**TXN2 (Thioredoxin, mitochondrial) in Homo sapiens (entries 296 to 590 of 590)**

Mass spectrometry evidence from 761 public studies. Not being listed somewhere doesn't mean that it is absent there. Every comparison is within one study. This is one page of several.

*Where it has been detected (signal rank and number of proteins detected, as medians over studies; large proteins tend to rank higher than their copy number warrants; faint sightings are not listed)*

- GSC456 glioblastoma stem cells: #2900 of 7000 (1 study)
- bronchial epithelial cells (Homo sapiens with Severe acute respiratory syndrome-related coronavirus): #2600 of 5400 (1 study)
- U251 cells: #2600 of 5400 (3 studies, 2100 to 4800)
- Mono-Mac-6 cells: #2700 of 6000 (1 study)
- AML blasts: #2500 of 5000 (1 study)
- K562 cells: #2800 of 6200 (19 studies, middle half 1300 to 3500)
- pancreas: #2800 of 6200 (3 studies, 2300 to 2800)
- iPSC-derived podocytes: #2100 of 3400 (1 study)
- A549-hACE2 cells: #2900 of 6700 (1 study)
- KARPAS-45 cells: #2000 of 3400 (1 study)
- GP2d cells: #2800 of 6200 (1 study)
- THP-1 cells: #2500 of 5100 (13 studies, middle half 2200 to 2700)
- peripheral blood mononuclear cells: #2800 of 6500 (2 studies, 2500 to 3200)
- MDA-MB-468 cells: #3000 of 7000 (2 studies, 2100 to 3900)
- Tig120 fibroblasts: #2100 of 3500 (1 study)
- GAMG cells: #3000 of 7000 (2 studies, 2200 to 3700)
- AsPC-1 cells: #2600 of 5300 (2 studies, 2300 to 2900)
- A549-hACE2 cells (Homo sapiens with Severe acute respiratory syndrome coronavirus 2): #2900 of 6700 (1 study)
- Huh7 cells: #3100 of 7400 (9 studies, middle half 1700 to 4100)
- NALM-6 cells: #3200 of 8100 (1 study)
- THP-1 macrophages: #2500 of 4900 (7 studies, 1300 to 3200)
- SK-MEL-2 cells: #3200 of 8000 (1 study)
- paraganglioma: #2100 of 3500 (1 study)
- MO3.13 cells: #2000 of 3200 (1 study)
- HUVEC: #3300 of 8500 (3 studies, 2700 to 3700)
- lung: #3400 of 8800 (3 studies, 2300 to 5700)
- pericytes (Homo sapiens with Severe acute respiratory syndrome coronavirus 2): #2900 of 6500 (1 study)
- A549 cells: #2900 of 6300 (17 studies, middle half 2600 to 3500)
- PC-3 cells: #2900 of 6300 (6 studies, 1900 to 4400)
- bone marrow plasma cells: #2300 of 3900 (1 study)
- PeTa cells: #2200 of 3700 (1 study)
- iPSC-derived neurons: #3000 of 6800 (4 studies, 1300 to 5400)
- RH36 cells: #2400 of 4300 (1 study)
- breast tumor: #2100 of 3200 (1 study)
- MCF10A cells: #2900 of 6300 (5 studies, 1500 to 3700)
- SUM159PT cells: #2700 of 5500 (3 studies, 2200 to 3000)
- SW1990 cells: #3100 of 7000 (1 study)
- iPSC-derived retinal pigment epithelium: #3200 of 7600 (1 study)
- HBEC3-KT cells: #2500 of 4600 (1 study)
- intestinal organoid monolayers (Homo sapiens with microbial community): #3000 of 6300 (1 study)
- white matter: #3100 of 6900 (1 study)
- HCT116 cells: #2700 of 5300 (22 studies, middle half 2000 to 3200)
- SK-N-BE(2) cells: #2800 of 5600 (1 study)
- occipital artery: #2400 of 4200 (1 study)
- NCI-H1568 cells: #3200 of 7200 (1 study)
- skeletal muscle myotubes: #2200 of 3600 (1 study)
- Calu-3 cells (Homo sapiens with Severe acute respiratory syndrome coronavirus 2): #3200 of 7400 (4 studies, 1900 to 4800)
- differentiated neural progenitor cells: #2900 of 5900 (1 study)
- substantia nigra: #2700 of 5000 (2 studies, 2200 to 3100)
- embryonic stem cells: #3400 of 8100 (4 studies, 2200 to 5300)
- SK-N-BE(2) cells (Homo sapiens with Human alphaherpesvirus 3): #2800 of 5600 (1 study)
- cortical organoids: #3000 of 6100 (1 study)
- ARPE-19 cells: #3500 of 8300 (1 study)
- Caki-1 cells: #2200 of 3400 (1 study)
- HSMM-C3 cells: #2400 of 4100 (1 study)
- iPSC-derived astrocytes: #3100 of 6800 (3 studies, 350 to 3200)
- SH-SY5Y cells: #3300 of 7300 (10 studies, middle half 2200 to 3700)
- bone marrow mesenchymal progenitor cells: #2300 of 3500 (1 study)
- A2780 cells: #3300 of 7300 (3 studies, 1500 to 4300)
- MOLT-4 cells: #2900 of 5600 (2 studies, 2600 to 3100)
- WaGa cells (Homo sapiens with Merkel cell polyomavirus): #2500 of 4200 (1 study)
- tonsil: #2700 of 5000 (1 study)
- colon cancer cells: #3000 of 6100 (1 study)
- activated CD4+ T cells: #2300 of 3400 (1 study)
- proximal tubular epithelial cells: #3100 of 6400 (1 study)
- JeKo-1 cells: #2900 of 5500 (1 study)
- A549 cells (Homo sapiens with Simian adenovirus Y25 with Severe acute respiratory syndrome coronavirus 2): #3100 of 6400 (1 study)
- colon: #2700 of 4800 (3 studies, 2500 to 2900)
- Caco-2 cells: #2700 of 4900 (4 studies, 2300 to 2900)
- OVCAR-3 cells: #3700 of 8700 (2 studies, 1700 to 5600)
- LOUCY cells: #2400 of 3600 (1 study)
- A549 cells (Homo sapiens with Human adenovirus C serotype 5): #3000 of 5600 (1 study)
- iPSC-derived cardiomyocyte differentiation culture: #2600 of 4400 (1 study)
- AC16 cells (Homo sapiens with Severe acute respiratory syndrome coronavirus 2): #2600 of 4400 (1 study)
- ALL-SIL cells: #2300 of 3300 (1 study)
- SeAx cells: #2300 of 3500 (1 study)
- keratinocytes: #2600 of 4300 (3 studies, 1400 to 2800)
- DKFZ-BT40 cells: #3000 of 5600 (1 study)
- Caco-2 cells (Homo sapiens with Severe acute respiratory syndrome coronavirus 2): #2800 of 5100 (4 studies, 2300 to 3100)
- VCaP cells: #3200 of 6300 (2 studies, 3100 to 3300)
- A549 cells (Homo sapiens with Influenza A virus): #3700 of 8600 (3 studies, 3200 to 5000)
- CCRF-CEM cells: #2400 of 3600 (1 study)
- PEER cells: #2400 of 3400 (1 study)
- MOLT-16 cells: #2300 of 3400 (1 study)
- esophagus: #3100 of 5900 (2 studies, 2900 to 3400)
- neutrophils: #2900 of 5000 (1 study)
- U937 cells: #3100 of 5800 (5 studies, 1700 to 3500)
- dermal microvascular endothelial cells: #3300 of 6500 (1 study)
- cancer-associated fibroblasts: #3300 of 6700 (2 studies, 2800 to 3900)
- urothelial tumor cells: #2500 of 3700 (1 study)
- MIA PaCa-2 cells: #3100 of 5600 (6 studies, 710 to 4400)
- CD4+ T cells: #3600 of 7700 (1 study)
- T24 cells: #3600 of 7700 (2 studies, 2500 to 4700)
- 1BR3-hTERT cells: #3600 of 7400 (1 study)
- urothelial tumoroids: #2600 of 3800 (1 study)
- luminal progenitor cells: #3200 of 5800 (1 study)
- pericytes (Homo sapiens with Human immunodeficiency virus 1 with Severe acute respiratory syndrome coronavirus 2): #3300 of 6500 (1 study)
- OCI-Ly1 cells: #3700 of 7900 (1 study)
- A549 cells (Homo sapiens with Severe acute respiratory syndrome coronavirus 2): #2800 of 4500 (3 studies, 1600 to 2800)
- 1321N1 cells: #4300 of 11000 (1 study)
- astrocytes: #3100 of 5600 (1 study)
- temporal artery: #2700 of 4200 (1 study)
- placenta barrier model: #3500 of 7000 (1 study)
- endometrium: #2700 of 4000 (1 study)
- HFF-1 cells (Homo sapiens with Human betaherpesvirus 5): #3000 of 5100 (1 study)
- skin organoid epidermis: #3500 of 7100 (1 study)
- NT2 cells: #3300 of 6100 (2 studies, 1000 to 5600)
- PNT1A cells: #3100 of 5300 (1 study)
- fibroblasts (Homo sapiens with human cytomegalovirus): #3500 of 6600 (1 study)
- NCI-H660 cells: #4100 of 9500 (1 study)
- MEL202 R625G-DEG cells: #3800 of 7900 (1 study)
- renal proximal tubular epithelial cells: #3400 of 6400 (1 study)
- N/TERT keratinocytes: #2900 of 4700 (1 study)
- hESC-derived organoids: #3700 of 7200 (1 study)
- stem cell-derived islets: #3000 of 4700 (1 study)
- BT-549 cells: #3700 of 7000 (1 study)
- mammary epithelial and breast cancer cell lines: #2900 of 4300 (1 study)
- pericytes: #3500 of 6500 (1 study)
- LS1034 cells: #3900 of 7900 (1 study)
- renal proximal tubular epithelial cells (Homo sapiens with BK polyomavirus): #3500 of 6400 (1 study)
- HFF-1 cells: #3800 of 7200 (2 studies, 3600 to 3900)
- SK-MEL-28 cells: #4600 of 11000 (1 study)
- microglia: #3800 of 7200 (1 study)
- iPSC-derived neuronal cells: #3900 of 7600 (1 study)
- CD4+CCR6+ T cells: #3200 of 5000 (1 study)
- HepAD38 cells: #3000 of 4400 (1 study)
- Ewing sarcoma xenograft tumors (Homo sapiens with Mus musculus): #3400 of 5600 (1 study)
- colon goblet cells: #3700 of 6800 (1 study)
- iPS cells: #3700 of 6700 (2 studies, 2300 to 5100)
- astrocytes (Homo sapiens with Severe acute respiratory syndrome coronavirus 2): #3400 of 5600 (1 study)
- cultured cancer cells: #4200 of 8300 (1 study)
- vertebra bone marrow: #3400 of 5400 (1 study)
- Hs 578T cells: #3500 of 5800 (1 study)
- Burkitt lymphoma tumor: #3200 of 4900 (1 study)
- HFFF-TERT fibroblasts: #3800 of 6900 (2 studies, 2400 to 5200)
- liver sinusoidal endothelial cells: #3800 of 6800 (1 study)
- skull: #3300 of 5100 (1 study)
- astrocytes (Homo sapiens with Human immunodeficiency virus 1 with Severe acute respiratory syndrome coronavirus 2): #3500 of 5600 (1 study)
- Capan-2 cells: #3200 of 4900 (1 study)
- foreskin fibroblasts: #4400 of 8800 (1 study)
- iPSC-derived cardiac cells: #3900 of 6800 (1 study)
- KMS-34 cells: #3200 of 4700 (1 study)
- H1299 cells: #3600 of 5900 (2 studies, 2700 to 4600)
- HFFF-TERT fibroblasts (Homo sapiens with Vaccinia virus): #4000 of 6900 (2 studies, 2600 to 5300)
- MCF7 and T47D cells: #4100 of 7400 (1 study)
- RCC4 cells: #3800 of 6300 (1 study)
- HUVEC-CS cells: #3700 of 5900 (1 study)
- HFFF-TERT fibroblasts (Homo sapiens with Human betaherpesvirus 5): #4000 of 7000 (2 studies, 4000 to 4100)
- pancreatic cancer cells: #4100 of 7000 (2 studies, 3900 to 4200)
- lung adenocarcinoma cells: #4100 of 7100 (2 studies, 3100 to 5100)
- brain: #3500 of 5100 (3 studies, 2200 to 4300)
- HaCaT cells: #3700 of 5800 (5 studies, 500 to 5000)
- U1 cells (Homo sapiens with Human immunodeficiency virus 1): #4000 of 6400 (1 study)
- NCI-H929 cells: #4600 of 8500 (1 study)
- A673 cells: #4000 of 6300 (1 study)
- intestinal epithelial cell monolayers: #3800 of 5500 (1 study)
- pelvis bone marrow: #3800 of 5500 (1 study)
- CD34+ hematopoietic stem/progenitor cells: #4300 of 7000 (1 study)
- retinal pigment epithelium: #4300 of 7100 (1 study)
- lentoid bodies: #4800 of 8700 (1 study)
- Huh7 cells (Homo sapiens with SARS coronavirus): #4100 of 6500 (1 study)
- HaCaT cells (Homo sapiens with Human alphaherpesvirus 1): #4000 of 5800 (1 study)
- cancer cell lines: #4400 of 6900 (2 studies, 4100 to 4700)
- liver metastasis: #4500 of 7000 (1 study)
- articular chondrocytes: #4500 of 7200 (1 study)
- VL-17A cells: #4200 of 6100 (1 study)
- Hep3B2.1-7 cells: #4300 of 6600 (1 study)
- neural stem cells: #4900 of 8400 (2 studies, 3400 to 6400)
- TEX cells: #4500 of 6800 (1 study)
- skin fibroblasts: #4500 of 6800 (2 studies, 2900 to 6100)
- SW1463 cells: #5100 of 8600 (1 study)
- cholangiocytes: #4800 of 7500 (1 study)
- EA.hy926 cells: #4900 of 7900 (2 studies, 3700 to 6200)
- synovial membrane: #4700 of 7000 (1 study)
- colon organoids: #4900 of 7500 (1 study)
- LM2 cells: #5000 of 7400 (1 study)
- iPSC-derived dopaminergic neurons: #5500 of 8800 (1 study)
- breast: #5100 of 7300 (1 study)
- KBM-7 cells: #5200 of 7500 (1 study)
- PSN1 cells: #5700 of 8900 (1 study)
- prefrontal cortex: #5600 of 8500 (1 study)
- embryoid bodies: #5900 of 9500 (1 study)

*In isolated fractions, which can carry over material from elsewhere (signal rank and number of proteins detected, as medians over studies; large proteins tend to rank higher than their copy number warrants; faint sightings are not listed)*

- HEK293F cells, microsomes: #250 of 3500 (1 study)
- K562 cells, mitochondria: #280 of 3100 (1 study)
- HAP1 cells, mitochondria: #360 of 2700 (1 study)
- HEK293T cells, mitochondria: #360 of 2800 (1 study)
- fibroblasts, mitochondria-enriched membranes: #450 of 3100 (1 study)
- HEK293 cells, mitochondria: #510 of 2900 (5 studies, 320 to 770)
- HEK293 cells, nucleoplasm: #700 of 4000 (1 study)
- K562 cells, lysosomes: #750 of 3700 (1 study)
- HD-MB03 cells, nucleus: #600 of 2200 (1 study)
- SW480 cells, culture medium: #1000 of 5100 (1 study)
- pancreatic ductal adenocarcinoma cells, secretome: #810 of 3100 (1 study)
- U2OS cells, mitochondria-enriched membranes: #1000 of 3900 (1 study)
- MDA-MB-231 cells, membranes: #1200 of 4300 (1 study)
- neuroblastoma xenograft, plasma membrane: #1300 of 4500 (1 study)
- fibroblasts, organelles: #2000 of 6700 (1 study)

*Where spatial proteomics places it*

- mitochondrion: U2OS cells, NCI-H2009 cells, Flp-In 293 cells, MRC-5 cells, HFFF2 cells, fibroblasts, liver, HEK293 cells, SGBS adipocytes, iNeurons, iPSC-CMs, A549 cells

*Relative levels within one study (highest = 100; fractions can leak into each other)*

- HCC1419 cells 100, MDA-MB-157 cells 92, T47D cells 88, CAL-51 cells 74, down to HCC38 cells 49
- Kupffer cells 100, hepatocytes 58, hepatic stellate cells 22, liver sinusoidal endothelial cells 11
- SET-2 cells 100, OCI-AML3 cells 71, MM1 cells 68, OCI-AML5 cells 61, down to U-937 cells 24
- SK-MEL-3 cells 100, SK-MEL-1 cells 96, G-361 cells 85, A375 cells 52, down to SH-4 cells 30
- CAL-33 cells 100, HEK293T cells 90, Jurkat cells 74, SK-N-AS cells 44
- pelvis 100, vertebra 45, skull 37
- adipocytes 100, stromal vascular fraction 49, white adipose tissue 40
- U2OS cells 100, RPE1 cells 73, HEK293T cells 48, HCT116 cells 30
- Hep3B cells 100, HuH-6 cells 62, HepG2 cells 58, HuH-1 cells 55, down to SNU-387 cells 1
- MCF7 cells 100, NCI-H2030 cells 91, K562 cells 87, NCI-H1975 cells 71, down to Jurkat cells 39
- HPAC cells 100, AsPC-1 cells 65, SW1990 cells 54, PANC-1 cells 27, down to Panc 10.05 cells 14
- Hep3B cells 100, Huh-6 cells 62, HepG2 cells 58, HuH-1 cells 56, down to SNU-387 cells 1
- NCI-H23 cells culture medium 100, NCI-H1437 cells culture medium 62, NCI-H1975 cells culture medium 23
- pancreatic stellate cells 100, PANC-1 and stellate cell co-culture 43, PANC-1 cells 42
- fractions of MDA-MB-231 cells: motile vesicles 100, blebbisomes 46, large extracellular vesicles 26

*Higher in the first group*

- human 1BR3-hTERT immortalized fibroblasts; 6 Gy irradiation (48 h) vs untreated, in PBRM1 knockout cells: 1.3× (n=2)
- human 22Rv1 prostate cancer cells vs human RWPE-1 benign prostate epithelial cells; 22Rv1 prostate cancer cells vs benign RWPE-1 cells, both in MEM: 1.6× (n=3)
- human A549 cells; PR8 virus with NS1 F103/M106 infection vs mock: 1.7× (n=6)
- human A549-ACE2 cells; DZNep vs vehicle, mock-infected: 1.7× (n=4)
- human A549-ACE2 cells; DZNep vs vehicle, SARS-CoV infected: 1.5× (n=4)
- human A549-ACE2 cells; DZNep vs vehicle, SARS-CoV-2 infected: 1.6× (n=4)
- chronically stimulated human primary CD8+ T cells expanded in culture; TWS119 (7 µmol/L) vs DMSO: 1.7× (n=3)
- human cerebral organoids derived from stem cells; day 25 vs day 0 of differentiation: 1.4× (n=4)
- cultured human cells; FBL knockdown vs scrambled control, 96 h: 1.4× (n=3)
- cultured human cells; STM METTL3 inhibitor vs DMSO: 1.4× (n=4)
- human H1944 lung adenocarcinoma cells grown after hormone deprivation; hydrocortisone (2.75 µM, 48 h) vs vehicle: 1.7× (n=3)
- human HEK293 cells; FLAG-UPF3A overexpression vs wild type: quantified only in UPF3A overexpression (n=4)
- proliferative early-passage human IMR90 lung fibroblasts; Inflachromene (5 days) vs untreated: 2.4× (n=3)
- H9 human embryonic stem cells differentiating into induced neurons by NGN2 induction; day 2 vs day 0 of neuronal differentiation: 1.5× (n=2)
- H9 human embryonic stem cells differentiating into induced neurons by NGN2 induction; day 4 vs day 0 of neuronal differentiation: 1.9× (n=2)
- H9 human embryonic stem cells differentiating into induced neurons by NGN2 induction; day 6 vs day 0 of neuronal differentiation: 1.9× (n=2)
- H9 human embryonic stem cells differentiating into induced neurons by NGN2 induction; day 8 vs day 0 of neuronal differentiation: 2.2× (n=2); this study has 2 more such comparisons
- human iPSC-derived cells carrying doxycycline-inducible NGN2, cultured feeder-free; day 7 of neuronal induction vs undifferentiated iPSCs: 1.7× (n=3)
- human iPSC-derived cardiomyocytes; day 60 vs day 5 of maturation, wild type: 2.4× (n=3)
- human iPSC-derived cardiomyocytes; day 60 vs day 5 of maturation, cTnC D65A mutant: 1.9× (n=3)
- human NGN3-inducible iPSC-derived neurons (NGN3m line) differentiated in culture; day 5 vs day 0 of doxycycline-induced NGN3 differentiation: 2× (n=3)
- human NGN3-inducible iPSC-derived neurons (NGN3m line) differentiated in culture; day 5 vs day 3 of doxycycline-induced NGN3 differentiation: 1.9× (n=3)
- human Ff-I01 iPSCs differentiated into hepatocyte-like cells in 2D culture; day 13 of differentiation vs day 0 iPSCs: 1.5× (n=3)
- human Ff-I01 iPSCs differentiated into hepatocyte-like cells in 2D culture; day 17 of differentiation vs day 0 iPSCs: 2.9× (n=2)
- human Ff-I01 iPSCs differentiated into hepatocyte-like cells in 2D culture; day 21 of differentiation vs day 0 iPSCs: 2× (n=3)
- human jejunal enteroids derived from adult stem cells; apical-out suspension culture vs Matrigel culture, both in differentiation medium for 6 days: 2× (n=4)
- human K562 cells with SNORD127 gene inactivated; PMA vs untreated, in SNORD127-inactivated cells: 1.7× (n=3)
- human K562 cells with SNORD91A gene inactivated; PMA vs untreated, in SNORD91A-inactivated cells: 1.7× (n=4)
- immortalized human KM155C25 skeletal muscle satellite cells; differentiation day 3 (72 h) vs proliferating myoblasts (day -1): 1.4× (n=3)
- immortalized human KM155C25 skeletal muscle satellite cells; differentiation day 4 (96 h) vs proliferating myoblasts (day -1): 1.4× (n=3)
- human LNCaP prostate cancer cells vs human RWPE-1 benign prostate epithelial cells; LNCaP prostate cancer cells vs benign RWPE-1 cells, both in MEM: 2.9× (n=3)
- human MDA-MB-231 breast cancer cells; palbociclib (7 days) vs DMSO, in serum-containing medium: 1.4× (n=2)
- serum-free culture medium of human MDA-MB-231 breast cancer cells; palbociclib (7 days) vs DMSO: 1.7× (n=3)
- human MM.1S multiple myeloma cells; E14 (1 µM, 18 h) vs DMSO: 1.8× (n=4)
- primary human myotubes differentiated in culture from skeletal muscle myoblasts in serum-free medium; IGF1 supplementation vs none, day 5 of differentiation: 2.3× (n=4)
- primary human myotubes differentiated in culture from skeletal muscle myoblasts in serum-free medium; day 10 vs day 1 of differentiation, with IGF1: 3.2× (n=4)
- pancreatic cells differentiated in vitro from human embryonic stem cell line HUES8; day 59 duct-like organoids vs day 13 pancreatic progenitors: 1.6× (n=3)
- human PaTu-8902 pancreatic cancer cells; 5 uM brequinar (7 days) vs DMSO: 1.4× (n=3)
- human SH-SY5Y neuroblastoma cells; differentiation for 10 days vs undifferentiated, wild type: 1.9× (n=3)
- human SW620 colorectal cancer cells; oxaliplatin vs untreated, both with OGT knockdown: 3.5× (n=3)
- human THP-1 cells; Semliki Forest virus infection vs mock: 2.1× (n=4)
- human U251 glioblastoma cells under continuous temozolomide treatment; temozolomide for 6 days vs untreated: 2× (n=5)
- human U251 glioblastoma cells under continuous temozolomide treatment; temozolomide for 13 days vs untreated: 1.7× (n=5)
- human U937 promonocytic cells; DON plus prostratin vs untreated: 1.4× (n=3)

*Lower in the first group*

- human A1847 ovarian cancer cells; dBET6-resistant vs parental: 3.2× (n=4)
- human A1847 ovarian cancer cells; thalidomide-degrader-resistant vs parental: 1.6× (n=4)
- human A549 cells with doxycycline-induced expression of a V5-tagged protein; interferon alpha (500 U/mL, 16 h) vs untreated, in eGFP-expressing cells: 3.1× (n=3)
- human A673 Ewing sarcoma cells with doxycycline-inducible EWSR1-FLI1 shRNA; doxycycline-induced EWSR1-FLI1 knockdown vs untreated: 1.7× (n=3)
- human ASC/TERT1 adipose-derived mesenchymal stem cells carrying a control shRNA vector; osteogenic induction for 14 days vs growth medium (day 0), control shRNA cells: 1.6× (n=3)
- primary normal human bronchial epithelial cells (NHBE) grown in culture; DZNep vs vehicle, SARS-CoV-2 infected: 1.6× (n=6)
- human BxPC-3 pancreatic ductal adenocarcinoma cells; RS-35d (20 µM, 24 h) vs DMSO vehicle: 1.9× (n=3)
- frontal cortex tissue homogenates from human donors; cerebral amyloid angiopathy vs non-demented controls (Braak 0-3): 1.6× (n=5)
- human HCT116 colorectal cancer cells; CSC-enriched spheroids in serum-free 3D culture vs adherent parental cells in serum-containing medium: 4.3× (n=3)
- human HEK293 cells; COX6B1 knockout vs wild type: 1.6× (n=3)
- human HEK293T cells; MG132 vs DMSO in complete medium: 1.8× (n=4)
- human HEK293T cells; MG132 vs DMSO in cysteine-free medium: 2.3× (n=4)
- human HEK293T cells; MLN4924 vs DMSO in cysteine-free medium: 1.7× (n=4)
- human iPSC-derived (KOLF2.1J) neurons differentiated for 21 days; HSV-1 (MOI 1, 5 days) vs mock infection: 1.8× (n=3)
- lysosomes isolated by Lyso-IP from human K562 CRISPRi cells (total lysosomal extract); MYLIP knockdown vs non-targeting control: 1.4× (n=3)
- human LUHMES cells differentiated towards neurons in culture; day 15 of differentiation vs day 0, wild type: 3.3× (n=3)
- human MCF10A cells; TGF-β1 (10 days) vs untreated: 1.3× (n=2)
- human MDA-MB-231 triple-negative breast cancer cells; TR-57 (150 nM, 48 h) vs DMSO vehicle: quantified only in DMSO control (n=11)
- bioprinted 3D vascularized placenta barrier tissue models made from primary human trophoblasts and stroma cells; late-stage vs early-stage model: 3.4× (n=3)
- human RD embryonal rhabdomyosarcoma cells; STAU1 knockdown vs control: 1.6× (n=3)
- human RD-ES Ewing sarcoma cells with doxycycline-inducible EWSR1-FLI1 shRNA; doxycycline-induced EWSR1-FLI1 knockdown vs untreated: 1.7× (n=3)
- full-thickness skin biopsies from leg wounds of healthy older adults; 2 days after wounding vs 1 day after wounding: 1.3× (n=14)
- human SU-DHL-6 diffuse large B cell lymphoma cells; EZH2 inhibitor vs DMSO: 1.6× (n=4)
- human SU-DHL-6 diffuse large B cell lymphoma cells; DOT1L inhibitor plus EZH2 inhibitor vs DMSO: 1.9× (n=4)

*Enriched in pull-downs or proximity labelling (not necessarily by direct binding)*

- anti-GFP pull-downs from human HEK293T cells expressing Vn-IRGQ and Vc-GABARAPL2 vs anti-GFP pull-downs from human HEK293T cells expressing VnVc-ORF control; Vn-IRGQ-Vc-GABARAPL2 pull-down vs VnVc control pull-down, both under EBSS starvation with bafilomycin A1 for the bait only: 24× (n=3, technical repeats)

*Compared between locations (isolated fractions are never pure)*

- Homo sapiens; primary adipocytes vs stromal vascular fraction: 2× higher (n=7)
- Homo sapiens CD4+ T cells; membrane/organelle fraction vs cytosol, resting cells: 8.3× higher (n=3)
- Homo sapiens; cultured fibroblasts vs cultured keratinocytes: 1.9× higher (n=5)
- Homo sapiens; foreskin fibroblasts vs HS980 embryonic stem cells: 1.6× higher (n=3)
- Homo sapiens plasma membrane; HBMEC/ciB vs hCMEC/D3 plasma membrane: 1.6× lower (n=3)
- human HEK293T cells expressing cleavable epitope-tagged REEP5; microsomes vs cell lysate: 4× lower (n=3)
- Homo sapiens; HepG2 cells vs PH5CH hepatocytes: 2.5× higher (n=3)
- Homo sapiens; liver sinusoidal endothelial cells vs hepatocytes: 5.4× lower (n=3)
- Homo sapiens; PC3 vs 22RV1 cells, both vehicle controls in full medium: quantified only in 22RV1 control (n=2)
- Homo sapiens; SCC-25 cells vs HSC-6 cells: 2.2× higher (n=3)
- Homo sapiens skeletal muscle; type II vs type I fibers, before training: 1.6× lower (n=12)
- Homo sapiens; skull vs pelvis: 2.5× lower (n=15)

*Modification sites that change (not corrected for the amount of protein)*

- K106 acetylation (Q99757): human HAP1 cells; HDAC3 knockout with catalytically inactive HDAC3 vs wild type: 1.4× lower (n=3)